# THOP1, Thimet oligopeptidase, Macaca mulatta [F7FGE8]

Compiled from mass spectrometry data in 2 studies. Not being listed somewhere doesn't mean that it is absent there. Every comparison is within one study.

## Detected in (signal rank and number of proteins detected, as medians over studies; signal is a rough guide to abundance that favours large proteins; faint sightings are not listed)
  thymus  #1000 of 6800 (1 study)
  spleen  #1200 of 6400 (1 study)
  stomach  #1500 of 6600 (1 study)
  liver  #1400 of 4900 (1 study)
  pituitary gland  #1800 of 7200 (1 study)
  adrenal gland  #2000 of 7100 (1 study)
  seminal plasma  #950 of 1600 (1 study)
  fallopian tube  #2000 of 6400 (1 study)
  supramarginal gyrus  #2000 of 6200 (1 study)
  duodenum  #2000 of 5900 (1 study)
  superior temporal gyrus  #2000 of 6000 (1 study)
  uterus  #1900 of 4800 (1 study)
  ileocecum  #2000 of 5300 (1 study)
  frontal pole  #2200 of 6000 (1 study)
  cecum  #2300 of 6500 (1 study)
  ovary  #1900 of 4400 (1 study)
  hippocampus  #2300 of 5800 (1 study)
  facial skin  #1800 of 3400 (1 study)
  pancreas  #2300 of 5300 (1 study)
  kidney  #2400 of 5900 (1 study)
  hypothalamus  #2500 of 6100 (1 study)
  lung  #2600 of 6200 (1 study)
  femoral vein  #2200 of 3300 (1 study)
  skin of back  #3000 of 5300 (1 study)
  carotid artery  #2800 of 4500 (1 study)
  thyroid gland  #2900 of 5000 (1 study)
  aortic arch  #2900 of 4800 (1 study)